# Sus scrofa PLP1 – Myelin proteolipid protein

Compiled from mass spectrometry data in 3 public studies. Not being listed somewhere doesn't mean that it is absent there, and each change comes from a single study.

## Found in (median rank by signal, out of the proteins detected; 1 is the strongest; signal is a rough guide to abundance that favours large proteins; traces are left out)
caudate nucleus: rank 3 of 5100 (1 study)
cerebral cortex: rank 22 of 4600 (1 study)
liver: rank 2800 of 5600 (1 study)
longissimus dorsi muscle: rank 3100 of 5100 (1 study)